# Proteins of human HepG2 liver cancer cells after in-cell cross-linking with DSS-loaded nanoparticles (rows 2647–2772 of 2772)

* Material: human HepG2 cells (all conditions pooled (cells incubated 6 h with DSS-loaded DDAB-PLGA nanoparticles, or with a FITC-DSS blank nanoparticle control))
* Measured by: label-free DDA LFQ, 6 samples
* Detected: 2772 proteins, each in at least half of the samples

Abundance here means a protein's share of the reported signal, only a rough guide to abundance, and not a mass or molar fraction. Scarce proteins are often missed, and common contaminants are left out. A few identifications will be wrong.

* Transcriptional repressor CTCF (CTCF/CTCFL)	5.3 ppm, detected in 5 of 6
* DnaJ homolog subfamily B member 12 (DNAJB12)	5.3 ppm, detected in 3 of 6
* CAP-Gly domain-containing linker protein 1 (CLIP1)	5.3 ppm, detected in 4 of 6
* Tumor susceptibility gene 101 protein (TSG101)	5.3 ppm, detected in 3 of 6
* Keratinocyte-associated transmembrane protein 2 (KCT2)	5.2 ppm, detected in 3 of 6
* Receptor-type tyrosine-protein phosphatase eta (PTPRJ)	5.2 ppm, detected in 3 of 6
* Probable phospholipid-transporting ATPase IIA (ATP9A)	5.2 ppm, detected in 3 of 6
* KH homology domain-containing protein 4 (KHDC4)	5.2 ppm, detected in 5 of 6
* NADH dehydrogenase [ubiquinone] flavoprotein 3, mitochondrial (NDUFV3)	5.1 ppm, detected in 3 of 6
* Nuclear receptor corepressor 2 (NCOR2)	5.1 ppm, detected in 3 of 6
* Immunoglobulin J chain (JCHAIN)	5.1 ppm, detected in 3 of 6
* Zinc finger MYM-type protein 3 (ZMYM3)	5.1 ppm, detected in 3 of 6
* Glucocorticoid receptor (NR3C1)	5 ppm, detected in 3 of 6
* Liprin-alpha-1 (PPFIA1)	5 ppm, detected in 3 of 6
* Surfeit locus protein 2 (SURF2)	5 ppm, detected in 3 of 6
* Polycomb protein SUZ12 (SUZ12)	5 ppm, detected in 4 of 6
* Striatin (STRN)	5 ppm, detected in 3 of 6
* Methyl-CpG-binding domain protein 3 (MBD3)	5 ppm, detected in 3 of 6
* Vascular endothelial zinc finger 1 (VEZF1)	5 ppm, detected in 5 of 6
* Dihydroxyacetone phosphate acyltransferase (GNPAT)	5 ppm, detected in 3 of 6
* E3 ubiquitin-protein ligase makorin-2 (MKRN2)	4.9 ppm, detected in 5 of 6
* TBC1 domain family member 5 (TBC1D5)	4.8 ppm
* Histone-lysine N-methyltransferase 2A (KMT2A)	4.8 ppm, detected in 3 of 6
* HIRA-interacting protein 3 (HIRIP3)	4.7 ppm, detected in 3 of 6
* Integrator complex assembly factor BRAT1 (BRAT1)	4.7 ppm, detected in 3 of 6
* 4'-phosphopantetheine phosphatase (PANK4)	4.7 ppm, detected in 3 of 6
* SWI/SNF-related matrix-associated actin-dependent regulator of chromatin subfamily A member 2 (SMARCA2)	4.7 ppm, detected in 3 of 6
* FAS-associated factor 1 (FAF1)	4.6 ppm, detected in 4 of 6
* Utrophin (UTRN)	4.6 ppm, detected in 3 of 6
* Cysteine-rich protein 2 (CRIP2/CRIP1)	4.6 ppm, detected in 3 of 6
* DNA excision repair protein ERCC-6 (ERCC6)	4.6 ppm, detected in 3 of 6
* Coiled-coil domain-containing protein 86 (CCDC86)	4.5 ppm, detected in 3 of 6
* Origin recognition complex subunit 4 (ORC4)	4.5 ppm, detected in 3 of 6
* Cytochrome c oxidase assembly factor 7 (COA7)	4.5 ppm, detected in 3 of 6
* Brefeldin A-inhibited guanine nucleotide-exchange protein 1 (ARFGEF1)	4.4 ppm, detected in 3 of 6
* Target of EGR1 protein 1 (TOE1)	4.4 ppm, detected in 3 of 6
* Ferroptosis suppressor protein 1 (AIFM2)	4.4 ppm, detected in 3 of 6
* 60S ribosomal export protein NMD3 (NMD3)	4.4 ppm, detected in 4 of 6
* Regulator of nonsense transcripts 3B (UPF3B)	4.4 ppm, detected in 4 of 6
* Xaa-Pro aminopeptidase 1 (XPNPEP1)	4.3 ppm, detected in 3 of 6
* Transforming acidic coiled-coil-containing protein 1 (TACC1)	4.3 ppm, detected in 4 of 6
* Diacylglycerol O-acyltransferase 1 (DGAT1)	4.3 ppm, detected in 3 of 6
* Solute carrier family 49 member 4 (SLC49A4)	4.2 ppm, detected in 3 of 6
* Oxysterol-binding protein-related protein 9 (OSBPL9)	4.2 ppm, detected in 4 of 6
* Zinc finger CCCH domain-containing protein 15 (ZC3H15)	4.2 ppm, detected in 3 of 6
* SR-related and CTD-associated factor 4 (SCAF4)	4.2 ppm, detected in 4 of 6
* Methanethiol oxidase (SELENBP1)	4.2 ppm, detected in 3 of 6
* ATP-binding cassette sub-family B member 6 (ABCB6)	4.1 ppm, detected in 3 of 6
* Oxysterol-binding protein-related protein 11 (OSBPL11)	4.1 ppm, detected in 5 of 6
* Protein TASOR (TASOR)	4.1 ppm, detected in 5 of 6
* Ubiquitin-like domain-containing CTD phosphatase 1 (UBLCP1)	4 ppm, detected in 3 of 6
* V-type proton ATPase 116 kDa subunit a 2 (ATP6V0A2)	4 ppm, detected in 3 of 6
* Charged multivesicular body protein 5 (CHMP5)	4 ppm, detected in 3 of 6
* SH3 and PX domain-containing protein 2B (SH3PXD2B)	4 ppm, detected in 4 of 6
* 3-ketoacyl-CoA thiolase, peroxisomal (ACAA1)	4 ppm, detected in 3 of 6
* BRISC and BRCA1-A complex member 2 (BABAM2)	3.9 ppm, detected in 3 of 6
* G patch domain-containing protein 8 (GPATCH8)	3.9 ppm, detected in 5 of 6
* Kinesin-like protein KIF20A (KIF20A)	3.9 ppm, detected in 3 of 6
* Deoxynucleoside triphosphate triphosphohydrolase SAMHD1 (SAMHD1)	3.9 ppm, detected in 3 of 6
* Misshapen-like kinase 1 (MINK1)	3.8 ppm, detected in 3 of 6
* Coiled-coil domain-containing protein 71L (CCDC71L)	3.8 ppm, detected in 3 of 6
* Mitotic spindle assembly checkpoint protein MAD2A (MAD2L1)	3.8 ppm, detected in 3 of 6
* Thyroid receptor-interacting protein 11 (TRIP11)	3.8 ppm, detected in 3 of 6
* Golgi-specific brefeldin A-resistance guanine nucleotide exchange factor 1 (GBF1)	3.7 ppm, detected in 3 of 6
* Deubiquitinating protein VCPIP1 (VCPIP1)	3.7 ppm, detected in 3 of 6
* Death-associated protein kinase 3 (DAPK3/DAPK2)	3.7 ppm, detected in 5 of 6
* Cyclin-dependent kinase 12 (CDK12)	3.7 ppm, detected in 4 of 6
* Transmembrane protein 65 (TMEM65)	3.7 ppm, detected in 3 of 6
* Tetratricopeptide repeat protein 33 (TTC33)	3.7 ppm, detected in 3 of 6
* Regulation of nuclear pre-mRNA domain-containing protein 2 (RPRD2)	3.7 ppm, detected in 3 of 6
* Inositol polyphosphate 5-phosphatase OCRL (OCRL)	3.7 ppm, detected in 4 of 6
* General transcription factor IIH subunit 4 (GTF2H4)	3.6 ppm, detected in 3 of 6
* Selenocysteine-specific elongation factor (EEFSEC)	3.6 ppm, detected in 3 of 6
* Unconventional myosin-VI (MYO6)	3.6 ppm, detected in 5 of 6
* GRB10-interacting GYF protein 2 (GIGYF2)	3.6 ppm, detected in 4 of 6
* Sentrin-specific protease 1 (SENP1)	3.5 ppm, detected in 3 of 6
* Ankyrin repeat and LEM domain-containing protein 2 (ANKLE2)	3.5 ppm, detected in 3 of 6
* YTH domain-containing protein 1 (YTHDC1)	3.5 ppm, detected in 3 of 6
* Neurolysin, mitochondrial (NLN)	3.5 ppm, detected in 3 of 6
* V-type proton ATPase 116 kDa subunit a 3 (TCIRG1)	3.5 ppm, detected in 3 of 6
* Tumor necrosis factor receptor superfamily member 6 (FAS)	3.5 ppm, detected in 3 of 6
* Bromodomain-containing protein 3 (BRD3)	3.5 ppm, detected in 3 of 6
* Coiled-coil domain-containing protein 97 (CCDC97)	3.4 ppm, detected in 5 of 6
* BRCA1-A complex subunit RAP80 (UIMC1)	3.4 ppm, detected in 4 of 6
* NADP-dependent malic enzyme (ME1)	3.4 ppm, detected in 3 of 6
* CCR4-NOT transcription complex subunit 10 (CNOT10)	3.4 ppm, detected in 4 of 6
* Oxysterol-binding protein-related protein 3 (OSBPL3)	3.4 ppm, detected in 3 of 6
* TP53-regulated inhibitor of apoptosis 1 (TRIAP1)	3.3 ppm, detected in 3 of 6
* TIP41-like protein (TIPRL)	3.3 ppm, detected in 3 of 6
* Lysine-specific demethylase 3B (KDM3B)	3.3 ppm, detected in 4 of 6
* CCN family member 1 (CCN1)	3.3 ppm, detected in 3 of 6
* WD repeat-containing protein 76 (WDR76)	3.2 ppm, detected in 3 of 6
* NLR family member X1 (NLRX1)	3.2 ppm, detected in 4 of 6
* Polypyrimidine tract-binding protein 2 (PTBP2)	3.1 ppm, detected in 3 of 6
* 1-acyl-sn-glycerol-3-phosphate acyltransferase epsilon (AGPAT5)	3.1 ppm, detected in 3 of 6
* dCTP pyrophosphatase 1 (DCTPP1)	3 ppm, detected in 3 of 6
* Golgin subfamily A member 7 (GOLGA7)	3 ppm, detected in 3 of 6
* Kinesin-like protein KIF2A (KIF2A)	3 ppm, detected in 3 of 6
* Transcription elongation factor A protein-like 4 (TCEAL4)	2.9 ppm, detected in 4 of 6
* Stromal interaction molecule 1 (STIM1)	2.9 ppm, detected in 3 of 6
* Chloride channel CLIC-like protein 1 (CLCC1)	2.9 ppm, detected in 3 of 6
* A-kinase anchor protein 13 (AKAP13)	2.9 ppm, detected in 3 of 6
* Dihydrofolate reductase (DHFR/DHFR2)	2.9 ppm, detected in 3 of 6
* Carnitine O-acetyltransferase (CRAT)	2.9 ppm, detected in 4 of 6
* Guanine nucleotide-binding protein G(q) subunit alpha (GNAQ)	2.8 ppm, detected in 3 of 6
* Lipoma-preferred partner (LPP)	2.8 ppm, detected in 3 of 6
* UPF0711 protein C18orf21 (C18orf21)	2.8 ppm, detected in 4 of 6
* Receptor-type tyrosine-protein phosphatase mu (PTPRM)	2.8 ppm, detected in 3 of 6
* Chromatin assembly factor 1 subunit A (CHAF1A)	2.7 ppm, detected in 3 of 6
* DNA polymerase alpha subunit B (POLA2)	2.7 ppm, detected in 3 of 6
* Cyclin-dependent kinase 13 (CDK13)	2.7 ppm, detected in 5 of 6
* DNA-binding protein REPIN1 (REPIN1)	2.7 ppm, detected in 4 of 6
* MAP7 domain-containing protein 3 (MAP7D3)	2.6 ppm, detected in 3 of 6
* Transcription factor Sp1 (SP1)	2.6 ppm, detected in 3 of 6
* Nuclear receptor corepressor 1 (NCOR1)	2.5 ppm, detected in 3 of 6
* Phosphomevalonate kinase (PMVK)	2.4 ppm, detected in 3 of 6
* TBC1 domain family member 4 (TBC1D4/TBC1D1)	2.1 ppm, detected in 3 of 6
* Methyl-CpG-binding domain protein 1 (MBD1)	2.1 ppm, detected in 3 of 6
* ATPase inhibitor, mitochondrial (ATP5IF1)	2 ppm, detected in 3 of 6
* Protein yippee-like 5 (YPEL5)	1.9 ppm, detected in 3 of 6
* Phosphatase and actin regulator 4 (PHACTR4)	1.8 ppm, detected in 3 of 6
* TBC1 domain family member 10B (TBC1D10B)	1.7 ppm, detected in 3 of 6
* Germinal-center associated nuclear protein (MCM3AP)	1.6 ppm, detected in 3 of 6
* PHD finger protein 3 (PHF3)	1.4 ppm, detected in 3 of 6
* Beta-1-syntrophin (SNTB1)	1.4 ppm, detected in 3 of 6
* Bromodomain-containing protein 1 (BRD1)	1.1 ppm, detected in 3 of 6